Proteins of the mouse retina pooled across nine inbred strains, ages and sexes [1-307 of 3070]

Retinas were dissected from perfused male and female mice of nine genetically diverse inbred strains (C57BL/6J, 129S1/SvImJ, NZO, WSB, CAST, PWK, NOD, A/J and BALB/c) at ages from 4 months to old age. Peptides were labelled with isobaric tags and analysed together, and this page pools all animals to describe the typical retinal proteome. Rod photoreceptors make up most retinal cells, so their proteins are expected to be prominent.

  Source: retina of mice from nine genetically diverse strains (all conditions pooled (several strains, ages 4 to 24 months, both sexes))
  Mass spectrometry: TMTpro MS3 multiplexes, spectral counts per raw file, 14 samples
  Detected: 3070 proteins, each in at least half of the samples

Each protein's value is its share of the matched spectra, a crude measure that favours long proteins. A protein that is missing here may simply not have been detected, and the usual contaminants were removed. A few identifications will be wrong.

Rank	Gene	Protein name	Abundance (ppm)
1	Dync1h1	Cytoplasmic dynein 1 heavy chain 1	7600
2	Sptan1	Spectrin alpha chain, non-erythrocytic 1	6900
3	Cltc	Clathrin heavy chain 1	5200
4	Crocc	Rootletin	4800
5	Sptbn1	Spectrin beta chain, non-erythrocytic 1	4700
6	Tubb5	Tubulin beta-5 chain	4600
7	Pkm	Pyruvate kinase PKM	4400
8	Eno1	Alpha-enolase	4400
9	Atp1a3	Sodium/potassium-transporting ATPase subunit alpha-3	3600
10	Epb41l2	Band 4.1-like protein 2	3400
11	H2bc3	Histone H2B type 1-B	3300
12	H4c1	Histone H4	3300
13	Sag	S-arrestin	3300
14	Hsp90aa1	Heat shock protein HSP 90-alpha	3100
15	Hspa8	Heat shock cognate 71 kDa protein	3000
16	Tuba1b	Tubulin alpha-1B chain	3000
17	Map1b	Microtubule-associated protein 1B	3000
18	Gapdh	Glyceraldehyde-3-phosphate dehydrogenase	2900
19	Vim	Vimentin	2900
20	Dnm1	Dynamin-1	2900
21	Ckb	Creatine kinase B-type	2800
22	Atp5f1a	ATP synthase F(1) complex subunit alpha, mitochondrial	2700
23	Pde6a	Rod cGMP-specific 3',5'-cyclic phosphodiesterase subunit alpha	2700
24	Hk1	Hexokinase-1	2600
25	Rbp3	Retinol-binding protein 3	2400
26	Uba1	Ubiquitin-like modifier-activating enzyme 1	2400
27	Lmnb1	Lamin-B1	2400
28	Vcp	Transitional endoplasmic reticulum ATPase	2400
29	Nsf	Vesicle-fusing ATPase	2400
30	Dpysl2	Dihydropyrimidinase-related protein 2	2300
31	Aco2	Aconitate hydratase, mitochondrial	2300
32	Prpf8	Pre-mRNA-processing-splicing factor 8	2300
33	Pgk1	Phosphoglycerate kinase 1	2300
34	Aldoa	Fructose-bisphosphate aldolase A	2300
35	Pygm	Glycogen phosphorylase, muscle form	2300
36	Stxbp1	Syntaxin-binding protein 1	2300
37	Atp5f1b	ATP synthase F(1) complex catalytic subunit beta, mitochondrial	2300
38	Tkt	Transketolase	2200
39	Ncam1	Neural cell adhesion molecule 1	2200
40	Glul	Glutamine synthetase	2200
41	Gnb1	Guanine nucleotide-binding protein G(I)/G(S)/G(T) subunit beta-1	2100
42	Abca4	Retinal-specific phospholipid-transporting ATPase ABCA4	2100
43	Atp6v1a	V-type proton ATPase catalytic subunit A	2100
44	Hnrnpa2b1	Heterogeneous nuclear ribonucleoproteins A2/B1	2100
45	Actb	Actin, cytoplasmic 1	2100
46	Ddx5	Probable ATP-dependent RNA helicase DDX5	2000
47	Acly	ATP-citrate synthase	2000
48	H1-2	Histone H1.2	2000
49	Ap2a1	AP-2 complex subunit alpha-1	2000
50	Hnrnpu	Heterogeneous nuclear ribonucleoprotein U	2000
51	Gpi	Glucose-6-phosphate isomerase	2000
52	Cand1	Cullin-associated NEDD8-dissociated protein 1	2000
53	Ap2b1	AP-2 complex subunit beta	1900
54	Ncl	Nucleolin	1900
55	Ywhae	14-3-3 protein epsilon	1900
56	Got1	Aspartate aminotransferase, cytoplasmic	1900
57	Slc12a5	Solute carrier family 12 member 5	1900
58	Hspa4l	Heat shock 70 kDa protein 4L	1800
59	Pde6b	Rod cGMP-specific 3',5'-cyclic phosphodiesterase subunit beta	1800
60	Hsp90b1	Endoplasmin	1700
61	Ppp2r1a	Serine/threonine-protein phosphatase 2A 65 kDa regulatory subunit A alpha isoform	1700
62	Slc25a4	ADP/ATP translocase 1	1700
63	Hnrnpm	Heterogeneous nuclear ribonucleoprotein M	1700
64	Immt	MICOS complex subunit Mic60	1700
65	Got2	Aspartate aminotransferase, mitochondrial	1700
66	Top2b	DNA topoisomerase 2-beta	1700
67	Eef2	Elongation factor 2	1600
68	Hspd1	60 kDa heat shock protein, mitochondrial	1600
69	Acsl6	Long-chain-fatty-acid--CoA ligase 6	1600
70	Gnat1	Guanine nucleotide-binding protein G(t) subunit alpha-1	1600
71	Gfap	Glial fibrillary acidic protein	1600
72	Khsrp	Far upstream element-binding protein 2	1600
73	Matr3	Matrin-3	1600
74	Pygb	Glycogen phosphorylase, brain form	1600
75	Pfkl	ATP-dependent 6-phosphofructokinase, liver type	1600
76	Vdac1	Non-selective voltage-gated ion channel VDAC1	1600
77	Hspa4	Heat shock 70 kDa protein 4	1600
78	Tpi1	Triosephosphate isomerase	1500
79	Ldha	L-lactate dehydrogenase A chain	1500
80	Cryaa	Alpha-crystallin A chain	1500
81	Map4	Microtubule-associated protein 4	1500
82	Hspa5	Endoplasmic reticulum chaperone BiP	1500
83	Hnrnpk	Heterogeneous nuclear ribonucleoprotein K	1500
84	Synj1	Synaptojanin-1	1500
85	Atp2b1	Plasma membrane calcium-transporting ATPase 1	1500
86	Ank2	Ankyrin-2	1500
87	Dhx9	ATP-dependent RNA helicase A	1400
88	Pdia3	Protein disulfide-isomerase A3	1400
89	Canx	Calnexin	1400
90	Hnrnpa3	Heterogeneous nuclear ribonucleoprotein A3	1400
91	Atp6v1b2	V-type proton ATPase subunit B, brain isoform	1400
92	Cadps	Calcium-dependent secretion activator 1	1400
93	Slc25a12	Electrogenic aspartate/glutamate antiporter SLC25A12, mitochondrial	1400
94	Myh10	Myosin-10	1400
95	Atp1a1	Sodium/potassium-transporting ATPase subunit alpha-1	1400
96	Abca8a	ABC-type organic anion transporter ABCA8A	1400
97	Pgam1	Phosphoglycerate mutase 1	1400
98	Mdh1	Malate dehydrogenase, cytoplasmic	1400
99	Crybb2	Beta-crystallin B2	1400
100	Pfkp	ATP-dependent 6-phosphofructokinase, platelet type	1400
101	P4hb	Protein disulfide-isomerase	1400
102	Ppia	Peptidyl-prolyl cis-trans isomerase A	1400
103	Lmnb2	Lamin-B2	1400
104	Actn4	Alpha-actinin-4	1300
105	Stip1	Stress-induced-phosphoprotein 1	1300
106	Fasn	Fatty acid synthase	1300
107	Pacsin1	Protein kinase C and casein kinase substrate in neurons protein 1	1300
108	Dnm3	Dynamin-3	1300
109	Sucla2	Succinate--CoA ligase [ADP-forming] subunit beta, mitochondrial	1300
110	Wdr1	WD repeat-containing protein 1	1300
111	Cct3	T-complex protein 1 subunit gamma	1300
112	Epb41	Protein 4.1	1300
113	Atp6v1c1	V-type proton ATPase subunit C 1	1300
114	Psip1	PC4 and SFRS1-interacting protein	1300
115	Mdh2	Malate dehydrogenase, mitochondrial	1300
116	Cct8	T-complex protein 1 subunit theta	1300
117	H2ax	Histone H2AX	1300
118	Ogdh	2-oxoglutarate dehydrogenase complex component E1	1300
119	Gucy2e	Retinal guanylyl cyclase 1	1300
120	Rgs9	Regulator of G-protein signaling 9	1300
121	Myo5a	Unconventional myosin-Va	1300
122	Hspa1b	Heat shock 70 kDa protein 1B	1200
123	Lmna	Prelamin-A/C	1200
124	Cct6a	T-complex protein 1 subunit zeta	1200
125	Snrnp200	U5 small nuclear ribonucleoprotein 200 kDa helicase	1200
126	Ywhaz	14-3-3 protein zeta/delta	1200
127	Mpp2	MAGUK p55 subfamily member 2	1200
128	Eno2	Gamma-enolase	1200
129	Map2	Microtubule-associated protein 2	1200
130	Pgm1	Phosphoglucomutase-1	1200
131	Sfpq	Splicing factor, proline- and glutamine-rich	1200
132	Cct4	T-complex protein 1 subunit delta	1200
133	Eef1a1	Elongation factor 1-alpha 1	1200
134	Myef2	Myelin expression factor 2	1200
135	Myo6	Unconventional myosin-VI	1200
136	Idh1	Isocitrate dehydrogenase [NADP] cytoplasmic	1200
137	Pdc	Phosducin	1200
138	Ddx39b	Spliceosome RNA helicase Ddx39b	1200
139	Hsp90ab1	Heat shock protein HSP 90-beta	1200
140	Hspa9	Stress-70 protein, mitochondrial	1200
141	Ndufs1	NADH-ubiquinone oxidoreductase 75 kDa subunit, mitochondrial	1200
142	Hnrnpl	Heterogeneous nuclear ribonucleoprotein L	1200
143	Atp6v0a1	V-type proton ATPase 116 kDa subunit a 1	1200
144	Hk2	Hexokinase-2	1200
145	Cs	Citrate synthase, mitochondrial	1200
146	Cct2	T-complex protein 1 subunit beta	1200
147	Npepps	Puromycin-sensitive aminopeptidase	1200
148	Ca2	Carbonic anhydrase 2	1200
149	Sf3b1	Splicing factor 3B subunit 1	1100
150	Calb2	Calretinin	1100
151	Gdi1	Rab GDP dissociation inhibitor alpha	1100
152	Gnao1	Guanine nucleotide-binding protein G(o) subunit alpha	1100
153	Rlbp1	Retinaldehyde-binding protein 1	1100
154	Ap3d1	AP-3 complex subunit delta-1	1100
155	Taldo1	Transaldolase	1100
156	Cse1l	Exportin-2	1100
157	Anxa5	Annexin A5	1100
158	Me1	NADP-dependent malic enzyme	1100
159	Ahcy	Adenosylhomocysteinase	1100
160	Ssb	Lupus La protein homolog	1100
161	Uqcrc2	Cytochrome b-c1 complex subunit 2, mitochondrial	1100
162	Dpysl3	Dihydropyrimidinase-related protein 3	1100
163	Macroh2a1	Core histone macro-H2A.1	1100
164	Ddb1	DNA damage-binding protein 1	1100
165	Grk1	Rhodopsin kinase GRK1	1100
166	Ddx1	ATP-dependent RNA helicase DDX1	1100
167	Epb41l3	Band 4.1-like protein 3	1100
168	Rab1a	Ras-related protein Rab-1A	1100
169	Rcvrn	Recoverin	1100
170	Prdx6	Peroxiredoxin-6	1100
171	Sf3b3	Splicing factor 3B subunit 3	1100
172	Anxa6	Annexin A6	1100
173	Ndufa9	NADH dehydrogenase [ubiquinone] 1 alpha subcomplex subunit 9, mitochondrial	1100
174	Glud1	Glutamate dehydrogenase 1, mitochondrial	1100
175	Slc25a11	Mitochondrial 2-oxoglutarate/malate carrier protein	1100
176	Aars1	Alanine--tRNA ligase, cytoplasmic	1100
177	Hp1bp3	Heterochromatin protein 1-binding protein 3	1100
178	Msn	Moesin	1100
179	Snap91	Clathrin coat assembly protein AP180	1100
180	Trim28	Transcription intermediary factor 1-beta	1100
181	Ap2a2	AP-2 complex subunit alpha-2	1000
182	H3-3a	Histone H3.3	1000
183	Map6	Microtubule-associated protein 6	1000
184	Tcp1	T-complex protein 1 subunit alpha	1000
185	Pabpc1	Polyadenylate-binding protein 1	1000
186	Aldh1a1	Aldehyde dehydrogenase 1A1	1000
187	Hspa12a	Heat shock 70 kDa protein 12A	1000
188	Rpn1	Dolichyl-diphosphooligosaccharide--protein glycosyltransferase subunit 1	1000
189	Fscn1	Fascin	1000
190	Calr	Calreticulin	1000
191	Dmxl2	DmX-like protein 2	1000
192	Atp2a2	Sarcoplasmic/endoplasmic reticulum calcium ATPase 2	1000
193	Rps9	Small ribosomal subunit protein uS4	1000
194	Mecp2	Methyl-CpG-binding protein 2	1000
195	Anxa1	Annexin A1	1000
196	Ganab	Neutral alpha-glucosidase AB	1000
197	Eif3a	Eukaryotic translation initiation factor 3 subunit A	1000
198	Xpo1	Exportin-1	1000
199	Gstm5	Glutathione S-transferase Mu 5	1000
200	Rbm14	RNA-binding protein 14	990
201	Sv2a	Synaptic vesicle glycoprotein 2A	990
202	Rtn4	Reticulon-4	990
203	Cp	Ceruloplasmin	980
204	Slc25a3	Solute carrier family 25 member 3	980
205	Hnrnpr	Heterogeneous nuclear ribonucleoprotein Q	980
206	Prph2	Peripherin-2	980
207	Hnrnpul2	Heterogeneous nuclear ribonucleoprotein U-like protein 2	980
208	Syt1	Synaptotagmin-1	980
209	Slmap	Sarcolemmal membrane-associated protein	980
210	Cngb1	Cyclic nucleotide-gated channel beta-1	970
211	Rps3	Small ribosomal subunit protein uS3	970
212	Sae1	SUMO-activating enzyme subunit 1	970
213	Vps35	Vacuolar protein sorting-associated protein 35	970
214	Lta4h	Leukotriene A-4 hydrolase	970
215	Septin7	Septin-7	970
216	Rpl6	Large ribosomal subunit protein eL6	970
217	Cfl1	Cofilin-1	960
218	Rbmxl1	RNA binding motif protein, X-linked-like-1	960
219	Cct5	T-complex protein 1 subunit epsilon	950
220	Opa1	Dynamin-like GTPase OPA1, mitochondrial	950
221	Vdac2	Non-selective voltage-gated ion channel VDAC2	950
222	Pfas	Phosphoribosylformylglycinamidine synthase	940
223	Cndp2	Cytosolic non-specific dipeptidase	940
224	Dctn1	Dynactin subunit 1	940
225	Bin1	Myc box-dependent-interacting protein 1	930
226	Psat1	Phosphoserine aminotransferase	930
227	Rack1	Small ribosomal subunit protein RACK1	930
228	Camk2d	Calcium/calmodulin-dependent protein kinase type II subunit delta	930
229	Sdha	Succinate dehydrogenase [ubiquinone] flavoprotein subunit, mitochondrial	930
230	Atp5pd	ATP synthase peripheral stalk subunit d, mitochondrial	920
231	Npm1	Nucleophosmin	920
232	Prkar2a	cAMP-dependent protein kinase type II-alpha regulatory subunit	920
233	Kpnb1	Importin subunit beta-1	920
234	Ipo5	Importin-5	910
235	Ppp1cc	Serine/threonine-protein phosphatase PP1-gamma catalytic subunit	910
236	Hbbt1	Beta-globin	910
237	Uqcrc1	Cytochrome b-c1 complex subunit 1, mitochondrial	910
238	Ctnnb1	Catenin beta-1	900
239	Snap25	Synaptosomal-associated protein 25	900
240	Phb2	Prohibitin-2	900
241	Dpysl4	Dihydropyrimidinase-related protein 4	900
242	Copa	Coatomer subunit alpha	890
243	Abat	4-aminobutyrate aminotransferase, mitochondrial	890
244	Chd4	Chromodomain-helicase-DNA-binding protein 4	890
245	Rpl7	Large ribosomal subunit protein uL30	880
246	Hnrnpab	Heterogeneous nuclear ribonucleoprotein A/B	880
247	Gbe1	1,4-alpha-glucan-branching enzyme	880
248	Pebp1	Phosphatidylethanolamine-binding protein 1	880
249	Sh3gl2	Endophilin-A1	880
250	Ppa1	Inorganic pyrophosphatase	870
251	Gls	Glutaminase kidney isoform, mitochondrial	870
252	Ddx3x	ATP-dependent RNA helicase DDX3X	870
253	Eftud2	116 kDa U5 small nuclear ribonucleoprotein component	860
254	Park7	Parkinson disease protein 7 homolog	860
255	Eef1g	Elongation factor 1-gamma	860
256	Tufm	Elongation factor Tu, mitochondrial	860
257	Tomm70	Mitochondrial import receptor subunit TOM70	860
258	Pdha1	Pyruvate dehydrogenase E1 component subunit alpha, somatic form, mitochondrial	860
259	Crmp1	Dihydropyrimidinase-related protein 1	850
260	Aldoc	Fructose-bisphosphate aldolase C	850
261	Ilf3	Interleukin enhancer-binding factor 3	850
262	Atp6v1h	V-type proton ATPase subunit H	850
263	Syn1	Synapsin-1	850
264	H1-4	Histone H1.4	840
265	Pcbp3	Poly(rC)-binding protein 3	840
266	Add1	Alpha-adducin	840
267	Tulp1	Tubby-related protein 1	840
268	Ina	Alpha-internexin	840
269	Gstm1	Glutathione S-transferase Mu 1	830
270	Rpl4	Large ribosomal subunit protein uL4	830
271	Rps18	Small ribosomal subunit protein uS13	830
272	Gdi2	Rab GDP dissociation inhibitor beta	830
273	Prdx5	Peroxiredoxin-5, mitochondrial	830
274	Cryab	Alpha-crystallin B chain	830
275	Cplx3	Complexin-3	820
276	Rnh1	Ribonuclease inhibitor	820
277	Atp5po	ATP synthase peripheral stalk subunit OSCP, mitochondrial	820
278	Crybb1	Beta-crystallin B1	820
279	Pitpna	Phosphatidylinositol transfer protein alpha isoform	820
280	Atp5pb	ATP synthase peripheral stalk subunit b, mitochondrial	820
281	Tardbp	TAR DNA-binding protein 43	820
282	Usp7	Ubiquitin carboxyl-terminal hydrolase 7	810
283	Ap2m1	AP-2 complex subunit mu	810
284	Phb1	Prohibitin 1	810
285	Dek	Protein DEK	810
286	Gngt1	Guanine nucleotide-binding protein G(T) subunit gamma-T1	810
287	Impg1	Interphotoreceptor matrix proteoglycan 1	800
288	Ddx17	Probable ATP-dependent RNA helicase DDX17	800
289	Pfkm	ATP-dependent 6-phosphofructokinase, muscle type	800
290	Eif4a2	Eukaryotic initiation factor 4A-II	800
291	Dld	Dihydrolipoyl dehydrogenase, mitochondrial	800
292	Eprs1	Bifunctional glutamate/proline--tRNA ligase	800
293	Ywhaq	14-3-3 protein theta	790
294	Pgd	6-phosphogluconate dehydrogenase, decarboxylating	790
295	Stx1b	Syntaxin-1B	790
296	Anp32a	Acidic leucine-rich nuclear phosphoprotein 32 family member A	790
297	Ap1b1	AP-1 complex subunit beta-1	780
298	Cul3	Cullin-3	780
299	Usp5	Ubiquitin carboxyl-terminal hydrolase 5	780
300	Mapk1	Mitogen-activated protein kinase 1	780
301	Atp6v1e1	V-type proton ATPase subunit E 1	780
302	Ndufv1	NADH dehydrogenase [ubiquinone] flavoprotein 1, mitochondrial	780
303	Smc1a	Structural maintenance of chromosomes protein 1A	780
304	Prep	Prolyl endopeptidase	780
305	Hnrnph1	Heterogeneous nuclear ribonucleoprotein H	780
306	Dnm1l	Dynamin-1-like protein	780
307	Impa1	Inositol monophosphatase 1	770

Photoreceptor phototransduction and outer-segment proteins such as S-arrestin, the rod phosphodiesterase alpha subunit and the ABCA4 transporter rank high, alongside rootletin from the photoreceptor ciliary rootlet and interphotoreceptor retinol-binding protein. Glutamine synthetase marks Müller glia. Values are each protein's share of all spectra, not absolute amounts.